Title: 5578986 – ER membrane protein complex subunit 1, Aedes aegypti [A0A6I8T8F3]

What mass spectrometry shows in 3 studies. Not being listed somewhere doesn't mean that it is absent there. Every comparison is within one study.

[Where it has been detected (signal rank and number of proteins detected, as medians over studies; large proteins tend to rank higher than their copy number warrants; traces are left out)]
Aag-2 cells (Aedes aegypti with Chikungunya virus)	#610 of 1300 (1 study)
Aag-2 cells	#710 of 1400 (1 study)
testis (Aedes aegypti with Wolbachia pipientis)	#1100 of 2400 (1 study)

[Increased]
10 mM hemin for 24 h vs untreated — whole fourth-instar larvae of Aedes aegypti Rockefeller strain — quantified only in Larvae hemin (n=3)

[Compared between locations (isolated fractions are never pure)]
early embryo vs testis — Aedes aegypti — 7.6× lower (n=3)